## Felis catus COL5A1 – Collagen type V alpha 1 chain

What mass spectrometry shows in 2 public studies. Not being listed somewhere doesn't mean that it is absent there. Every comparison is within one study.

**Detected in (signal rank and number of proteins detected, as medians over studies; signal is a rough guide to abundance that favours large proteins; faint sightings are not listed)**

- connective tissue | rank 48 of 1800 (1 study)
- blood serum | rank 500 of 1600 (1 study)
- skeletal muscle | rank 1400 of 2100 (1 study)